LOC106581121 Uncharacterized protein isoform X1 in Salmo salar [A0A1S3NSH8]

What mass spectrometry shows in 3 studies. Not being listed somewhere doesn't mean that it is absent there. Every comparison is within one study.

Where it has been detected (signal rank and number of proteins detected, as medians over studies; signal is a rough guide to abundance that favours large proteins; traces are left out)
blood plasma — no. 67 of 370 (1 study)
blood serum — no. 79 of 440 (1 study)
pituitary gland — no. 1100 of 9400 (1 study)
telencephalon — no. 3000 of 9700 (1 study)
medulla oblongata — no. 3500 of 9100 (1 study)
optic tectum — no. 3700 of 9400 (1 study)
cerebellum — no. 3700 of 9300 (1 study)